## PA4361 – Probable oxidoreductase, Pseudomonas aeruginosa

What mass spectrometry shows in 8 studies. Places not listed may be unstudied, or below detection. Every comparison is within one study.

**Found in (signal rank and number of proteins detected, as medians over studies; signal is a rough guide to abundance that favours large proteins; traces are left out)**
cultured cells  rank 1500 of 3300 (6 studies, 750 to 2300)
cultured cells (Pseudomonas aeruginosa with Pseudomonas phage WCHPA-P1)  rank 1600 of 3400 (1 study)
cultured cells (Pseudomonas aeruginosa with Pseudomonas phage phiKZ)  rank 1700 of 2700 (1 study)